**PKN2, Protein kinase N2 in Chlorocebus sabaeus [A0A0D9S6U0]**

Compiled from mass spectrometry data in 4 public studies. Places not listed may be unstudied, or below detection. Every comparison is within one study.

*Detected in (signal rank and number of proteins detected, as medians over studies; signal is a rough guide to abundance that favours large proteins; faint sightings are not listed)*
- Vero E6 cells (Chlorocebus sabaeus with Severe acute respiratory syndrome coronavirus 2)	no. 1200 of 4400 (3 studies, 640 to 4000)
- COS-7 cells	no. 1800 of 7900 (1 study)
- Vero E6 cells	no. 2600 of 5100 (2 studies, 920 to 4200)